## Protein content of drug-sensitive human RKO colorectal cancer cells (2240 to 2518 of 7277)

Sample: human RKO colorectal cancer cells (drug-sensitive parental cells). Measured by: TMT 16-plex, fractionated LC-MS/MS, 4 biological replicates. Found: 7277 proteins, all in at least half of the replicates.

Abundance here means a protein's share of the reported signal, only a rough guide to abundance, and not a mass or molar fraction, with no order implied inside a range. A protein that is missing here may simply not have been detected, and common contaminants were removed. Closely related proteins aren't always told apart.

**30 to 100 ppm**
symbol	accession	protein_name
AARSD1	Q9BTE6	Alanyl-tRNA editing protein Aarsd1
ABCB7	O75027	Iron-sulfur clusters transporter ABCB7, mitochondrial
ABHD12	Q8N2K0	Lysophosphatidylserine lipase ABHD12
ABR	Q12979	Active breakpoint cluster region-related protein
ABRAXAS2	Q15018	BRISC complex subunit Abraxas 2
ABT1	Q9ULW3	Activator of basal transcription 1
ACAD8	Q9UKU7	Isobutyryl-CoA dehydrogenase, mitochondrial
ACADSB	P45954	Short/branched chain specific acyl-CoA dehydrogenase, mitochondrial
AFDN	P55196	Afadin
AIFM2	Q9BRQ8	Ferroptosis suppressor protein 1
AKAP8L	Q9ULX6	A-kinase anchor protein 8-like
ALDH3A2	P51648	Aldehyde dehydrogenase family 3 member A2
ANAPC7	Q9UJX3	Anaphase-promoting complex subunit 7
ANKFY1	Q9P2R3	Rabankyrin-5
ANLN	Q9NQW6	Anillin
APIP	Q96GX9	Methylthioribulose-1-phosphate dehydratase
ARFIP1	P53367	Arfaptin-1
ASCC3	Q8N3C0	Activating signal cointegrator 1 complex subunit 3
ASH2L	Q9UBL3	Set1/Ash2 histone methyltransferase complex subunit ASH2
ATG16L1	Q676U5	Autophagy-related protein 16-1
ATP2C1	P98194	Calcium-transporting ATPase type 2C member 1
ATPAF1	Q5TC12	ATP synthase mitochondrial F1 complex assembly factor 1
ATXN10	Q9UBB4	Ataxin-10
BCL10	O95999	B-cell lymphoma/leukemia 10
BCS1L	Q9Y276	Mitochondrial chaperone BCS1
BPNT2	Q9NX62	Golgi-resident adenosine 3',5'-bisphosphate 3'-phosphatase
BRD2	P25440	Bromodomain-containing protein 2
C8orf82	Q6P1X6	UPF0598 protein C8orf82
CA13	Q8N1Q1	Carbonic anhydrase 13
CARS2	Q9HA77	Probable cysteine--tRNA ligase, mitochondrial
CASP6	P55212	Caspase-6
CASP8	Q14790	Caspase-8
CCDC51	Q96ER9	Mitochondrial potassium channel
CCDC59	Q9P031	Thyroid transcription factor 1-associated protein 26
CCNH	P51946	Cyclin-H
CDC16	Q13042	Cell division cycle protein 16 homolog
CFDP1	Q9UEE9	Craniofacial development protein 1
CGAS	Q8N884	Cyclic GMP-AMP synthase
CHAF1A	Q13111	Chromatin assembly factor 1 subunit A
CHAF1B	Q13112	Chromatin assembly factor 1 subunit B
CHMP3	Q9Y3E7	Charged multivesicular body protein 3
CHP1	Q99653	Calcineurin B homologous protein 1
CIZ1	Q9ULV3	Cip1-interacting zinc finger protein
CLCC1	Q96S66	Chloride channel CLIC-like protein 1
CLPP	Q16740	ATP-dependent Clp protease proteolytic subunit, mitochondrial
CNOT9	Q92600	CCR4-NOT transcription complex subunit 9
COA3	Q9Y2R0	Cytochrome c oxidase assembly factor 3 homolog, mitochondrial
COPS7B	Q9H9Q2	COP9 signalosome complex subunit 7b
CORO7	P57737	Coronin-7
CRABP2	P29373	Cellular retinoic acid-binding protein 2
CSNK1A1	P48729	Casein kinase I isoform alpha
DARS2	Q6PI48	Aspartate--tRNA ligase, mitochondrial
DDI2	Q5TDH0	Protein DDI1 homolog 2
DDX19B	Q9UMR2	ATP-dependent RNA helicase DDX19B
DDX31	Q9H8H2	ATP-dependent DNA helicase DDX31
DENR	O43583	Density-regulated protein
DHCR7	Q9UBM7	7-dehydrocholesterol reductase
DHX36	Q9H2U1	ATP-dependent DNA/RNA helicase DHX36
DLG1	Q12959	Disks large homolog 1
DUS3L	Q96G46	tRNA-dihydrouridine(47) synthase [NAD(P)(+)]-like
DUSP12	Q9UNI6	Dual specificity protein phosphatase 12
EARS2	Q5JPH6	Nondiscriminating glutamyl-tRNA synthetase EARS2, mitochondrial
EHMT1	Q9H9B1	Histone-lysine N-methyltransferase EHMT1
EHMT2	Q96KQ7	Histone-lysine N-methyltransferase EHMT2
EIF2B1	Q14232	Translation initiation factor eIF2B subunit alpha
ELP2	Q6IA86	Elongator complex protein 2
EMC7	Q9NPA0	Endoplasmic reticulum membrane protein complex subunit 7
EPN1	Q9Y6I3	Epsin-1
ERBIN	Q96RT1	Erbin
ERCC6L	Q2NKX8	DNA excision repair protein ERCC-6-like
EXOC1	Q9NV70	Exocyst complex component 1
EXOC8	Q8IYI6	Exocyst complex component 8
EXOSC9	Q06265	Exosome complex component RRP45
EZH2	Q15910	Histone-lysine N-methyltransferase EZH2
FAH	P16930	Fumarylacetoacetase
FAM114A2	Q9NRY5	Protein FAM114A2
FAM136A	Q96C01	Protein FAM136A
FAM3C	Q92520	Protein FAM3C
FAM98A	Q8NCA5	Protein FAM98A
FBXO22	Q8NEZ5	F-box only protein 22
FLYWCH2	Q96CP2	FLYWCH family member 2
FMR1	Q06787	Fragile X messenger ribonucleoprotein 1
FOSL1	P15407	Fos-related antigen 1
FTL	P02792	Ferritin light chain
FXR1	P51114	RNA-binding protein FXR1
FYTTD1	Q96QD9	UAP56-interacting factor
GAK	O14976	Cyclin-G-associated kinase
GATB	O75879	Glutamyl-tRNA(Gln) amidotransferase subunit B, mitochondrial
GCLC	P48506	Glutamate--cysteine ligase catalytic subunit
GIT1	Q9Y2X7	ARF GTPase-activating protein GIT1
GMDS	O60547	GDP-mannose 4,6 dehydratase
GMPPA	Q96IJ6	Mannose-1-phosphate guanylyltransferase regulatory subunit alpha
GNPNAT1	Q96EK6	Glucosamine 6-phosphate N-acetyltransferase
GOLIM4	O00461	Golgi integral membrane protein 4
GORASP2	Q9H8Y8	Golgi reassembly-stacking protein 2
GOSR1	O95249	Golgi SNAP receptor complex member 1
GTPBP10	A4D1E9	GTP-binding protein 10
GYS1	P13807	Glycogen [starch] synthase, muscle
HACD2	Q6Y1H2	Very-long-chain (3R)-3-hydroxyacyl-CoA dehydratase 2
HARS2	P49590	Histidine--tRNA ligase, mitochondrial
HAUS6	Q7Z4H7	HAUS augmin-like complex subunit 6
HEXA	P06865	Beta-hexosaminidase subunit alpha
HMGA2	P52926	High mobility group protein HMGI-C
HMGCS1	Q01581	Hydroxymethylglutaryl-CoA synthase, cytoplasmic
HPCAL1	P37235	Hippocalcin-like protein 1
HSPBP1	Q9NZL4	Hsp70-binding protein 1
HTRA2	O43464	Serine protease HTRA2, mitochondrial
IFIT5	Q13325	Interferon-induced protein with tetratricopeptide repeats 5
IKBIP	Q70UQ0	Inhibitor of nuclear factor kappa-B kinase-interacting protein
IRF2BP1	Q8IU81	Interferon regulatory factor 2-binding protein 1
IRF2BP2	Q7Z5L9	Interferon regulatory factor 2-binding protein 2
ISCU	Q9H1K1	Iron-sulfur cluster assembly enzyme ISCU
ITSN2	Q9NZM3	Intersectin-2
IVNS1ABP	Q9Y6Y0	Influenza virus NS1A-binding protein
JUN	P05412	Transcription factor Jun
KIFBP	Q96EK5	KIF-binding protein
KIFC1	Q9BW19	Kinesin-like protein KIFC1
KIN	O60870	DNA/RNA-binding protein KIN17
KLHDC4	Q8TBB5	Kelch domain-containing protein 4
KRT18	P05783	Keratin, type I cytoskeletal 18
LAMB1	P07942	Laminin subunit beta-1
LCLAT1	Q6UWP7	Lysocardiolipin acyltransferase 1
LEMD3	Q9Y2U8	Inner nuclear membrane protein Man1
LIMS1	P48059	LIM and senescent cell antigen-like-containing domain protein 1
LRSAM1	Q6UWE0	E3 ubiquitin-protein ligase LRSAM1
LRWD1	Q9UFC0	Leucine-rich repeat and WD repeat-containing protein 1
LSM14A	Q8ND56	Protein LSM14 homolog A
LZTFL1	Q9NQ48	Leucine zipper transcription factor-like protein 1
MAFK	O60675	Transcription factor MafK
MAN2B1	O00754	Lysosomal alpha-mannosidase
MARCKSL1	P49006	MARCKS-related protein
MBD3	O95983	Methyl-CpG-binding domain protein 3
MBOAT7	Q96N66	Membrane-bound acylglycerophosphatidylinositol O-acyltransferase MBOAT7
MCAT	Q8IVS2	Malonyl-CoA-acyl carrier protein transacylase, mitochondrial
MECP2	P51608	Methyl-CpG-binding protein 2
METTL13	Q8N6R0	eEF1A lysine and N-terminal methyltransferase
MGME1	Q9BQP7	Mitochondrial genome maintenance exonuclease 1
MICU1	Q9BPX6	Calcium uptake protein 1, mitochondrial
MIX23	Q4VC31	Protein MIX23
MPRIP	Q6WCQ1	Myosin phosphatase Rho-interacting protein
MRPL21	Q7Z2W9	Large ribosomal subunit protein bL21m
MRPL30	Q8TCC3	Large ribosomal subunit protein uL30m
MRPS15	P82914	Small ribosomal subunit protein uS15m
MRPS26	Q9BYN8	Small ribosomal subunit protein mS26
MTERF3	Q96E29	Transcription termination factor 3, mitochondrial
MYADM	Q96S97	Myeloid-associated differentiation marker
NAPG	Q99747	Gamma-soluble NSF attachment protein
NDRG3	Q9UGV2	Protein NDRG3
NDUFAF3	Q9BU61	NADH dehydrogenase [ubiquinone] 1 alpha subcomplex assembly factor 3
NDUFB5	O43674	NADH dehydrogenase [ubiquinone] 1 beta subcomplex subunit 5, mitochondrial
NDUFS4	O43181	NADH dehydrogenase [ubiquinone] iron-sulfur protein 4, mitochondrial
NELFCD	Q8IXH7	Negative elongation factor C/D
NIF3L1	Q9GZT8	NIF3-like protein 1
NMD3	Q96D46	60S ribosomal export protein NMD3
NOL9	Q5SY16	Polynucleotide 5'-hydroxyl-kinase NOL9
NPC1	O15118	NPC intracellular cholesterol transporter 1
NPC2	P61916	NPC intracellular cholesterol transporter 2
NT5DC2	Q9H857	5'-nucleotidase domain-containing protein 2
NUCB1	Q02818	Nucleobindin-1
NUDCD3	Q8IVD9	NudC domain-containing protein 3
NUDT3	O95989	Diphosphoinositol polyphosphate phosphohydrolase 1
NUP35	Q8NFH5	Nucleoporin NUP35
OPTN	Q96CV9	Optineurin
ORC2	Q13416	Origin recognition complex subunit 2
OXA1L	Q15070	Mitochondrial inner membrane protein OXA1L
PAK1IP1	Q9NWT1	p21-activated protein kinase-interacting protein 1
PBRM1	Q86U86	Protein polybromo-1
PCBP3	P57721	Poly(rC)-binding protein 3
PCID2	Q5JVF3	PCI domain-containing protein 2
PIK3C2A	O00443	Phosphatidylinositol 4-phosphate 3-kinase C2 domain-containing subunit alpha
PLGRKT	Q9HBL7	Plasminogen receptor (KT)
PMVK	Q15126	Phosphomevalonate kinase
POLR1F	Q3B726	DNA-directed RNA polymerase I subunit RPA43
PON2	Q15165	Serum paraoxonase/arylesterase 2
PPCS	Q9HAB8	Phosphopantothenate--cysteine ligase
PPIL3	Q9H2H8	Peptidyl-prolyl cis-trans isomerase-like 3
PRKCD	Q05655	Protein kinase C delta type
PROCR	Q9UNN8	Endothelial protein C receptor
PRP4K	Q13523	Serine/threonine-protein kinase PRP4 homolog
PRPSAP1	Q14558	Phosphoribosyl pyrophosphate synthase-associated protein 1
PSMD10	O75832	26S proteasome non-ATPase regulatory subunit 10
PTGR3	Q8N4Q0	Prostaglandin reductase 3
PTPN2	P17706	Tyrosine-protein phosphatase non-receptor type 2
PURB	Q96QR8	Transcriptional regulator protein Pur-beta
PWP1	Q13610	Periodic tryptophan protein 1 homolog
QTRT1	Q9BXR0	Queuine tRNA-ribosyltransferase catalytic subunit 1
RABEP1	Q15276	Rab GTPase-binding effector protein 1
RAD23A	P54725	UV excision repair protein RAD23 homolog A
RBBP7	Q16576	Histone-binding protein RBBP7
RBFOX2	O43251	RNA binding protein fox-1 homolog 2
RBM27	Q9P2N5	RNA-binding protein 27
RBM42	Q9BTD8	RNA-binding protein 42
RBMXL1	Q96E39	RNA binding motif protein, X-linked-like-1
RBPJ	Q06330	Recombining binding protein suppressor of hairless
REPS1	Q96D71	RalBP1-associated Eps domain-containing protein 1
RFK	Q969G6	Riboflavin kinase
RNASEH2B	Q5TBB1	Ribonuclease H2 subunit B
RRAGA	Q7L523	Ras-related GTP-binding protein A
RRP15	Q9Y3B9	RRP15-like protein
RRP7A	Q9Y3A4	Ribosomal RNA-processing protein 7 homolog A
RSL24D1	Q9UHA3	Probable ribosome biogenesis protein RLP24
RSU1	Q15404	Ras suppressor protein 1
SBNO1	A3KN83	Protein strawberry notch homolog 1
SCAF4	O95104	SR-related and CTD-associated factor 4
SCAMP1	O15126	Secretory carrier-associated membrane protein 1
SCAMP3	O14828	Secretory carrier-associated membrane protein 3
SCYL1	Q96KG9	N-terminal kinase-like protein
SEL1L	Q9UBV2	Protein sel-1 homolog 1
SEPTIN10	Q9P0V9	Septin-10
SERPINB9	P50453	Serpin B9
SFXN3	Q9BWM7	Sideroflexin-3
SHC1	P29353	SHC-transforming protein 1
SHMT1	P34896	Serine hydroxymethyltransferase, cytosolic
SIPA1L1	O43166	Signal-induced proliferation-associated 1-like protein 1
SKP1	P63208	S-phase kinase-associated protein 1
SLC16A3	O15427	Monocarboxylate transporter 4
SLC4A1AP	Q9BWU0	Kanadaptin
SLU7	O95391	Pre-mRNA-splicing factor SLU7
SMARCA4	P51532	SWI/SNF-related matrix-associated actin-dependent regulator of chromatin subfamily A member 4
SMYD5	Q6GMV2	Protein-lysine N-trimethyltransferase SMYD5
SNRPE	P62304	Small nuclear ribonucleoprotein E
SOAT1	P35610	Sterol O-acyltransferase 1
SPATS2L	Q9NUQ6	SPATS2-like protein
SPEN	Q96T58	Msx2-interacting protein
SRI	P30626	Sorcin
SRXN1	Q9BYN0	Sulfiredoxin-1
STAM	Q92783	Signal transducing adapter molecule 1
STC1	P52823	Stanniocalcin-1
STK10	O94804	Serine/threonine-protein kinase 10
STX3	Q13277	Syntaxin-3
SUMF2	Q8NBJ7	Inactive C-alpha-formylglycine-generating enzyme 2
SYK	P43405	Tyrosine-protein kinase SYK
TACC2	O95359	Transforming acidic coiled-coil-containing protein 2
TACC3	Q9Y6A5	Transforming acidic coiled-coil-containing protein 3
TAP1	Q03518	Antigen peptide transporter 1
TASOR	Q9UK61	Protein TASOR
TATDN1	Q6P1N9	Deoxyribonuclease TATDN1
TBC1D13	Q9NVG8	TBC1 domain family member 13
TBC1D4	O60343	TBC1 domain family member 4
TGOLN2	O43493	Trans-Golgi network integral membrane protein 2
THOC6	Q86W42	THO complex subunit 6
TLK2	Q86UE8	Serine/threonine-protein kinase tousled-like 2
TM9SF3	Q9HD45	Transmembrane 9 superfamily member 3
TNRC6B	Q9UPQ9	Trinucleotide repeat-containing gene 6B protein
TONSL	Q96HA7	Tonsoku-like protein
TOR1AIP2	Q8NFQ8	Torsin-1A-interacting protein 2
TOR4A	Q9NXH8	Torsin-4A
TRAF2	Q12933	TNF receptor-associated factor 2
TRIP11	Q15643	Thyroid receptor-interacting protein 11
TRIP6	Q15654	Thyroid receptor-interacting protein 6
TSEN34	Q9BSV6	tRNA-splicing endonuclease subunit Sen34
TSG101	Q99816	Tumor susceptibility gene 101 protein
TTN	Q8WZ42	Titin
TUBG1	P23258	Tubulin gamma-1 chain
TUBGCP2	Q9BSJ2	Gamma-tubulin complex component 2
TXNDC12	O95881	Thioredoxin domain-containing protein 12
TYMP	P19971	Thymidine phosphorylase
UBE4A	Q14139	Ubiquitin conjugation factor E4 A
UBFD1	O14562	Ubiquitin domain-containing protein UBFD1
UBL4A	P11441	Ubiquitin-like protein 4A
UBQLN1	Q9UMX0	Ubiquilin-1
UQCC1	Q9NVA1	Ubiquinol-cytochrome c reductase complex assembly factor 1
URB2	Q14146	Unhealthy ribosome biogenesis protein 2 homolog
USP24	Q9UPU5	Ubiquitin carboxyl-terminal hydrolase 24
UTP25	Q68CQ4	U3 small nucleolar RNA-associated protein 25 homolog
VARS2	Q5ST30	Valine--tRNA ligase, mitochondrial
VPS18	Q9P253	Vacuolar protein sorting-associated protein 18 homolog
VPS33B	Q9H267	Vacuolar protein sorting-associated protein 33B
VPS36	Q86VN1	Vacuolar protein-sorting-associated protein 36
VTI1B	Q9UEU0	Vesicle transport through interaction with t-SNAREs homolog 1B
WDR26	Q9H7D7	WD repeat-containing protein 26
WDR48	Q8TAF3	WD repeat-containing protein 48
WDR74	Q6RFH5	WD repeat-containing protein 74
XPNPEP3	Q9NQH7	Xaa-Pro aminopeptidase 3
XPO4	Q9C0E2	Exportin-4
XRCC1	P18887	DNA repair protein XRCC1
ZGPAT	Q8N5A5	Zinc finger CCCH-type with G patch domain-containing protein
ZMYND8	Q9ULU4	MYND-type zinc finger-containing chromatin reader ZMYND8
ZNF512	Q96ME7	Zinc finger protein 512